S-adenosylmethionine synthase (MAT2A), Sus scrofa

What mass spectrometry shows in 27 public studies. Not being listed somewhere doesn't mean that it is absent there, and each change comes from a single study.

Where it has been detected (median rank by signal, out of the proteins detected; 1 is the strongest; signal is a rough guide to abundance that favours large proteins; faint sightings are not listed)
pancreas [no. 570 of 6500 (2 studies, 460 to 680)]
pituitary gland [no. 570 of 6400 (1 study)]
liver [no. 560 of 5600 (1 study)]
IPEC-J2 cells [no. 430 of 2000 (1 study)]
airway leukocytes [no. 490 of 2400 (1 study)]
IPEC-J2 cells (Sus scrofa with Salmonella enterica) [no. 450 of 2100 (1 study)]
peripheral blood mononuclear cells [no. 560 of 2800 (1 study)]
lung [no. 780 of 4200 (2 studies, 590 to 980)]
cerebral cortex [no. 810 of 4600 (1 study)]
endometrium [no. 870 of 5100 (1 study)]
pancreatic ductal organoids [no. 1200 of 8300 (1 study)]
lung [no. 950 of 4600 (1 study)]
caudate nucleus [no. 1000 of 5100 (1 study)]
jejunum (Sus scrofa domesticus with Porcine epidemic diarrhea virus) [no. 550 of 1300 (1 study)]
jejunum [no. 580 of 1300 (1 study)]
oocytes [no. 690 of 1700 (1 study)]
lung upper lobe [no. 900 of 2900 (1 study)]
lung lower lobe [no. 940 of 3200 (1 study)]
ileum [no. 970 of 3300 (1 study)]
heart left ventricle [no. 1000 of 3500 (1 study)]
left ventricle [no. 1300 of 5000 (1 study)]
right atrium [no. 1300 of 5200 (1 study)]
left atrium [no. 1300 of 5200 (1 study)]
distal colon [no. 1100 of 3200 (1 study)]
right ventricle [no. 1300 of 5000 (1 study)]
stomach pylorus [no. 1100 of 3000 (1 study)]
kidney [no. 1200 of 3300 (1 study)]
granulosa cells [no. 1200 of 3100 (1 study)]
jejunum [no. 1200 of 3500 (1 study)]
small intestine submucosa [no. 780 of 1300 (1 study)]
anterior pituitary cells [no. 1700 of 6400 (1 study)]
duodenum [no. 1300 of 3500 (1 study)]
longissimus dorsi muscle [no. 1700 of 5100 (1 study)]
cecum [no. 1500 of 3500 (1 study)]
vocal fold [no. 1000 of 1600 (1 study)]
skeletal muscle [no. 1600 of 3000 (1 study)]
fermented sausage (Sus scrofa with Lactococcus lactis) [no. 1300 of 1900 (1 study)]
artery [no. 1400 of 2100 (1 study)]
stomach fundus [no. 1500 of 2400 (1 study)]
breast [no. 1500 of 2200 (1 study)]
proximal colon [no. 2300 of 3500 (1 study)]

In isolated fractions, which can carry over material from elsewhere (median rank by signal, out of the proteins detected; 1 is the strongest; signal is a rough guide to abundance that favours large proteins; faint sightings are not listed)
liver, cytosol [no. 340 of 1300 (1 study)]
kidney, cytosol [no. 450 of 1600 (1 study)]

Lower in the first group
born to hyperglycemic mothers vs born to normoglycemic mothers [liver of 3-day-old wild-type piglets]: 1.5× (n=9)
6 months vs 0 months old, small-body Lijiang pigs [longissimus dorsi muscle of small-body Lijiang pigs]: 1.8× (n=3)